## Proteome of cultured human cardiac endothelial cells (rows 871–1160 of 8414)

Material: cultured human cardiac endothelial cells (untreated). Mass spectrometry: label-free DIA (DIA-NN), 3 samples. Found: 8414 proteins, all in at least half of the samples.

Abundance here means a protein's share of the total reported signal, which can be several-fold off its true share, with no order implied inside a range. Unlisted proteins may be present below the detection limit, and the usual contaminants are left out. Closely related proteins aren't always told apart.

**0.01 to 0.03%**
* AARS1 Alanine--tRNA ligase, cytoplasmic
* ACAA2 3-ketoacyl-CoA thiolase, mitochondrial
* ACE Angiotensin-converting enzyme
* ACO1 Cytoplasmic aconitate hydratase
* ACOT9 Acyl-coenzyme A thioesterase 9, mitochondrial
* ACTA1 Actin, alpha skeletal muscle
* ADA Adenosine deaminase
* ADSS2 Adenylosuccinate synthetase isozyme 2
* AHSA1 Activator of 90 kDa heat shock protein ATPase homolog 1
* AKAP12 A-kinase anchor protein 12
* AKR7A2 Aflatoxin B1 aldehyde reductase member 2
* ALDH6A1 Methylmalonate-semialdehyde/malonate-semialdehyde dehydrogenase [acylating], mitochondrial
* ALDH7A1 Alpha-aminoadipic semialdehyde dehydrogenase
* ANXA11 Annexin A11
* ANXA7 Annexin A7
* AP1B1 AP-1 complex subunit beta-1
* AP2A2 AP-2 complex subunit alpha-2
* API5 Apoptosis inhibitor 5
* APOE Apolipoprotein E
* ARF6 ADP-ribosylation factor 6
* ARHGAP18 Rho GTPase-activating protein 18
* ARL3 ADP-ribosylation factor-like protein 3
* ARRB1 Beta-arrestin-1
* ATIC Bifunctional purine biosynthesis protein ATIC
* ATL3 Atlastin-3
* ATOX1 Copper transport protein ATOX1
* ATP2B4 Plasma membrane calcium-transporting ATPase 4
* ATP5MJ ATP synthase F(0) complex subunit j, mitochondrial
* ATP5MK ATP synthase F(0) complex subunit k, mitochondrial
* ATP6V1B2 V-type proton ATPase subunit B, brain isoform
* B2M Beta-2-microglobulin
* BCLAF1 Bcl-2-associated transcription factor 1
* BLVRA Biliverdin reductase A
* BMPR2 Bone morphogenetic protein receptor type-2
* BOLA2 BolA-like protein 2
* BZW2 eIF5-mimic protein 1
* CAD Multifunctional protein CAD
* CAPRIN1 Caprin-1
* CARS1 Cysteine--tRNA ligase, cytoplasmic
* CAST Calpastatin
* CBR1 Carbonyl reductase [NADPH] 1
* CCAR2 Cell cycle and apoptosis regulator protein 2
* CD109 CD109 antigen
* CD34 Hematopoietic progenitor cell antigen CD34
* CD81 CD81 antigen
* CDH13 Cadherin-13
* CIRBP Cold-inducible RNA-binding protein
* CLEC14A C-type lectin domain family 14 member A
* CLTB Clathrin light chain B
* CMBL Carboxymethylenebutenolidase homolog
* COPE Coatomer subunit epsilon
* COPG1 Coatomer subunit gamma-1
* COX5A Cytochrome c oxidase subunit 5A, mitochondrial
* COX6B1 Cytochrome c oxidase subunit 6B1
* CPPED1 Serine/threonine-protein phosphatase CPPED1
* CPSF6 Cleavage and polyadenylation specificity factor subunit 6
* CPT1A Carnitine O-palmitoyltransferase 1, liver isoform
* CRYZ Quinone oxidoreductase
* CSK Tyrosine-protein kinase CSK
* CTHRC1 Collagen triple helix repeat-containing protein 1
* CTSA Lysosomal protective protein
* CTSL Procathepsin L
* CUSTOS Protein CUSTOS
* CYB5B Cytochrome b5 type B
* CYC1 Cytochrome c1, heme protein, mitochondrial
* CYCS Cytochrome c
* DBNL Drebrin-like protein
* DCTN1 Dynactin subunit 1
* DDX23 Probable ATP-dependent RNA helicase DDX23
* DHX15 ATP-dependent RNA helicase DHX15
* DNAJB11 DnaJ homolog subfamily B member 11
* DPP3 Dipeptidyl peptidase 3
* DYNC1I2 Cytoplasmic dynein 1 intermediate chain 2
* DYNC1LI2 Cytoplasmic dynein 1 light intermediate chain 2
* DYNLRB1 Dynein light chain roadblock-type 1
* ECHS1 Enoyl-CoA hydratase, mitochondrial
* EIF3A Eukaryotic translation initiation factor 3 subunit A
* EIF3B Eukaryotic translation initiation factor 3 subunit B
* EIF3D Eukaryotic translation initiation factor 3 subunit D
* EIF3E Eukaryotic translation initiation factor 3 subunit E
* EIF3G Eukaryotic translation initiation factor 3 subunit G
* EIF3L Eukaryotic translation initiation factor 3 subunit L
* EIF4A3 Eukaryotic initiation factor 4A-III
* EIF4E Eukaryotic translation initiation factor 4E
* EIF4G1 Eukaryotic translation initiation factor 4 gamma 1
* EIF4G2 Eukaryotic translation initiation factor 4 gamma 2
* ELOC Elongin-C
* EPHA2 Ephrin type-A receptor 2
* ERGIC1 Endoplasmic reticulum-Golgi intermediate compartment protein 1
* ESAM Endothelial cell-selective adhesion molecule
* ETHE1 Persulfide dioxygenase ETHE1, mitochondrial
* EXOC4 Exocyst complex component 4
* FAHD1 Oxaloacetate tautomerase FAHD1, mitochondrial
* FARSB Phenylalanine--tRNA ligase beta subunit
* FH Fumarate hydratase, mitochondrial
* FIS1 Mitochondrial fission 1 protein
* FKBP3 Peptidyl-prolyl cis-trans isomerase FKBP3
* FKBP9 Peptidyl-prolyl cis-trans isomerase FKBP9
* FLOT1 Flotillin-1
* FLOT2 Flotillin-2
* FXR1 RNA-binding protein FXR1
* GALK1 Galactokinase
* GART Trifunctional purine biosynthetic protein adenosine-3
* GBA1 Lysosomal acid glucosylceramidase
* GLRX Glutaredoxin-1
* GM2A Ganglioside GM2 activator
* GNA11 Guanine nucleotide-binding protein subunit alpha-11
* GNPDA1 Glucosamine-6-phosphate deaminase 1
* GPX4 Phospholipid hydroperoxide glutathione peroxidase GPX4
* GPX8 Probable glutathione peroxidase 8
* GRHPR Glyoxylate reductase/hydroxypyruvate reductase
* GSR Glutathione reductase, mitochondrial
* GSS Glutathione synthetase
* GSTK1 Glutathione S-transferase kappa 1
* GYG1 Glycogenin-1
* H1-2 Histone H1.2
* HARS1 Histidine--tRNA ligase, cytoplasmic
* HNRNPH3 Heterogeneous nuclear ribonucleoprotein H3
* HP1BP3 Heterochromatin protein 1-binding protein 3
* HPCAL1 Hippocalcin-like protein 1
* HPRT1 Hypoxanthine-guanine phosphoribosyltransferase
* HSD17B12 Very-long-chain 3-oxoacyl-CoA reductase
* HSD17B4 Peroxisomal multifunctional enzyme type 2
* IER3IP1 Immediate early response 3-interacting protein 1
* IFI16 Gamma-interferon-inducible protein 16
* IGF2BP3 Insulin-like growth factor 2 mRNA-binding protein 3
* IGF2R Cation-independent mannose-6-phosphate receptor
* IMMT MICOS complex subunit MIC60
* IPO7 Importin-7
* IPO9 Importin-9
* ITGA6 Integrin alpha-6
* JUP Junction plakoglobin
* KARS1 Lysine--tRNA ligase
* KPNA2 Importin subunit alpha-1
* KPNA3 Importin subunit alpha-4
* KPNA6 Importin subunit alpha-7
* LAMA4 Laminin subunit alpha-4
* LAMTOR5 Ragulator complex protein LAMTOR5
* LARS1 Leucine--tRNA ligase, cytoplasmic
* LMAN1 Protein ERGIC-53
* LSM4 U6 snRNA-associated Sm-like protein LSm4
* LSM7 U6 snRNA-associated Sm-like protein LSm7
* LYVE1 Lymphatic vessel endothelial hyaluronic acid receptor 1
* MAGED2 Melanoma-associated antigen D2
* MAGOH/MAGOHB Protein mago nashi homolog
* MAN2B1 Lysosomal alpha-mannosidase
* MAP1B Microtubule-associated protein 1B
* MAP2K1 Dual specificity mitogen-activated protein kinase kinase 1
* MAPRE1 Microtubule-associated protein RP/EB family member 1
* MAT2A S-adenosylmethionine synthase isoform type-2
* MCTS1 Malignant T-cell-amplified sequence 1
* MDK Midkine
* MICAL2 [F-actin]-monooxygenase MICAL2
* MPDU1 Mannose-P-dolichol utilization defect 1 protein
* MT-ATP6 ATP synthase F(0) complex subunit a
* MT2A/MT1E/MT1X Metallothionein-2
* MTDH Protein LYRIC
* MTHFD1 C-1-tetrahydrofolate synthase, cytoplasmic
* MYADM Myeloid-associated differentiation marker
* MYDGF Myeloid-derived growth factor
* NDUFA10 NADH dehydrogenase [ubiquinone] 1 alpha subcomplex subunit 10, mitochondrial
* NDUFA4 Cytochrome c oxidase subunit NDUFA4
* NDUFA8 NADH dehydrogenase [ubiquinone] 1 alpha subcomplex subunit 8
* NDUFB10 NADH dehydrogenase [ubiquinone] 1 beta subcomplex subunit 10
* NHP2 H/ACA ribonucleoprotein complex subunit 2
* NIPSNAP1 Protein NipSnap homolog 1
* NNT NAD(P) transhydrogenase, mitochondrial
* NOP58 Nucleolar protein 58
* NOS3 Nitric oxide synthase 3
* NSFL1C NSFL1 cofactor p47
* NUCB1 Nucleobindin-1
* NUDC Nuclear migration protein nudC
* NUDT5 ADP-sugar pyrophosphatase
* OSTF1 Osteoclast-stimulating factor 1
* P3H1 Prolyl 3-hydroxylase 1
* P4HA1 Prolyl 4-hydroxylase subunit alpha-1
* P4HA2 Prolyl 4-hydroxylase subunit alpha-2
* PAFAH1B3 Platelet-activating factor acetylhydrolase IB subunit alpha1
* PALMD Palmdelphin
* PAPSS2 Bifunctional 3'-phosphoadenosine 5'-phosphosulfate synthase 2
* PCMT1 Protein-L-isoaspartate(D-aspartate) O-methyltransferase
* PCYOX1 Prenylcysteine oxidase 1
* PDCD5 Programmed cell death protein 5
* PDCD6 Programmed cell death protein 6
* PDHB Pyruvate dehydrogenase E1 component subunit beta, mitochondrial
* PDLIM4 PDZ and LIM domain protein 4
* PDS5A Sister chromatid cohesion protein PDS5 homolog A
* PFDN1 Prefoldin subunit 1
* PFDN2 Prefoldin subunit 2
* PGM3 Phosphoacetylglucosamine mutase
* PGRMC2 Membrane-associated progesterone receptor component 2
* PHPT1 14 kDa phosphohistidine phosphatase
* PLPBP Pyridoxal phosphate homeostasis protein
* PML Protein PML
* PNPO Pyridoxine-5'-phosphate oxidase
* PPM1F Protein phosphatase 1F
* PPP1R18 Phostensin
* PPP1R7 Protein phosphatase 1 regulatory subunit 7
* PPP2R2A Serine/threonine-protein phosphatase 2A 55 kDa regulatory subunit B alpha isoform
* PRAF2 PRA1 family protein 2
* PREP Prolyl endopeptidase
* PRKACA/PRKACB cAMP-dependent protein kinase catalytic subunit alpha
* PRKAR2A cAMP-dependent protein kinase type II-alpha regulatory subunit
* PSMA4 Proteasome subunit alpha type-4
* PSMB3 Proteasome subunit beta type-3
* PSMB5 Proteasome subunit beta type-5
* PSMB7 Proteasome subunit beta type-7
* PSMD11 26S proteasome non-ATPase regulatory subunit 11
* PSMD14 26S proteasome non-ATPase regulatory subunit 14
* PSMD3 26S proteasome non-ATPase regulatory subunit 3
* PSMD4 26S proteasome non-ATPase regulatory subunit 4
* PSMD5 26S proteasome non-ATPase regulatory subunit 5
* PSME2 Proteasome activator complex subunit 2
* PTPA Serine/threonine-protein phosphatase 2A activator
* PXDN Peroxidasin homolog
* QARS1 Glutamine--tRNA ligase
* RAB2A/RAB2B Ras-related protein Rab-2A
* RAB6A Ras-related protein Rab-6A
* RARS1 Arginine--tRNA ligase, cytoplasmic
* RASIP1 Ras-interacting protein 1
* RBM14 RNA-binding protein 14
* RBM4B/RBM4 RNA-binding protein 4B
* REEP5 Receptor expression-enhancing protein 5
* RER1 Protein RER1
* RHOG Rho-related GTP-binding protein RhoG
* RNPEP Aminopeptidase B
* RNPS1 RNA-binding protein with serine-rich domain 1
* RPL36A/RPL36AL Large ribosomal subunit protein eL42
* SAP18 Histone deacetylase complex subunit SAP18
* SARNP SAP domain-containing ribonucleoprotein
* SARS1 Serine--tRNA ligase, cytoplasmic
* SBDS Ribosome maturation protein SBDS
* SCCPDH Saccharopine dehydrogenase-like oxidoreductase
* SDCBP Syntenin-1
* SEC24C Protein transport protein Sec24C
* SEC61A1 Protein transport protein Sec61 subunit alpha isoform 1
* SELENOF Selenoprotein F
* SF1 Splicing factor 1
* SF3A3 Splicing factor 3A subunit 3
* SF3B2 Splicing factor 3B subunit 2
* SF3B3 Splicing factor 3B subunit 3
* SFXN1 Sideroflexin-1
* SFXN3 Sideroflexin-3
* SH3GL1 Endophilin-A2
* SHMT2 Serine hydroxymethyltransferase, mitochondrial
* SMS Spermine synthase
* SNAP23 Synaptosomal-associated protein 23
* SNCA Alpha-synuclein
* SNRNP200 U5 small nuclear ribonucleoprotein 200 kDa helicase
* SNX12 Sorting nexin-12
* SORBS2 Sorbin and SH3 domain-containing protein 2
* SPCS3 Signal peptidase complex subunit 3
* SQOR Sulfide:quinone oxidoreductase, mitochondrial
* SRP14 Signal recognition particle 14 kDa protein
* SRPX Sushi repeat-containing protein SRPX
* SRRM2 Serine/arginine repetitive matrix protein 2
* SRSF11 Serine/arginine-rich splicing factor 11
* SRSF9 Serine/arginine-rich splicing factor 9
* SSBP1 Single-stranded DNA-binding protein, mitochondrial
* STAT1 Signal transducer and activator of transcription 1-alpha/beta
* STRAP Serine-threonine kinase receptor-associated protein
* STT3B Dolichyl-diphosphooligosaccharide--protein glycosyltransferase subunit STT3B
* STX7 Syntaxin-7
* SUCLG1 Succinate--CoA ligase [ADP/GDP-forming] subunit alpha, mitochondrial
* SUMO1 Small ubiquitin-related modifier 1
* TARS1 Threonine--tRNA ligase 1, cytoplasmic
* TJP2 Tight junction protein 2
* TM9SF3 Transmembrane 9 superfamily member 3
* TMEM165 Putative divalent cation/proton antiporter TMEM165
* TMEM30A Cell cycle control protein 50A
* TPM1 Tropomyosin alpha-1 chain
* TRA2B Transformer-2 protein homolog beta
* TRIM25 E3 ubiquitin/ISG15 ligase TRIM25
* TSPO Translocator protein
* U2AF2 Splicing factor U2AF 65 kDa subunit
* UBA2 SUMO-activating enzyme subunit 2
* UBE2M NEDD8-conjugating enzyme Ubc12
* UBE2V2 Ubiquitin-conjugating enzyme E2 variant 2
* UFC1 Ubiquitin-fold modifier-conjugating enzyme 1
* USO1 General vesicular transport factor p115
* USP14 Ubiquitin carboxyl-terminal hydrolase 14
* VARS1 Valine--tRNA ligase
* VBP1 Prefoldin subunit 3
* VMA21 Vacuolar ATPase assembly integral membrane protein VMA21
* WDR77 Methylosome protein WDR77
* XPO1 Exportin-1
* YARS1 Tyrosine--tRNA ligase, cytoplasmic
* YBX3 Y-box-binding protein 3
* YKT6 Synaptobrevin homolog YKT6
* ZZEF1 Zinc finger ZZ-type and EF-hand domain-containing protein 1